== Proteins co-immunoprecipitated with endogenous CGGBP1 versus control IgG in human U-2OS osteosarcoma cells ==

CGGBP1 is a DNA-binding protein that recognizes short CGG triplet repeats, which are common in human gene promoters and can form secondary structures such as G-quadruplexes and R-loops. Endogenous CGGBP1 was immunoprecipitated with a specific antibody from U-2OS osteosarcoma cells, and the co-purifying proteins were compared with those captured by a non-specific control IgG. Proteins enriched over the IgG control are candidate interaction partners.

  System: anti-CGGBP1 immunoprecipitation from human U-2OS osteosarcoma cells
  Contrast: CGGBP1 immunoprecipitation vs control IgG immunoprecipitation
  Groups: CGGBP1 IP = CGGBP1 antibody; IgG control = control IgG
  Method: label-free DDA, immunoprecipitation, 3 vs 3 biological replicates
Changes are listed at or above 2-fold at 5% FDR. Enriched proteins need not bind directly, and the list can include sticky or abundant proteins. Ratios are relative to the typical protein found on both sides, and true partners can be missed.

Of 178 proteins compared, 5 were enriched.

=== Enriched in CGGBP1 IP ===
CGG triplet repeat-binding protein 1 (CGGBP1): 330×, 3/3 agree, q=2e-06; rRNA methyltransferase 1, mitochondrial (MRM1): 18×, 3/3 agree, q=0.0004; RNA-binding protein 39 (RBM39): 16×, 3/3 agree, q=0.0008; Poly(rC)-binding protein 1 (PCBP1): 7.2×, 3/3 agree, q=0.02; FAS-associated factor 1 (FAF1): 4.9×, 3/3 agree, q=0.03.

CGGBP1 itself is the most strongly enriched protein, confirming that the pull-down worked. The RNA-binding proteins RBM39 and PCBP1 are also enriched.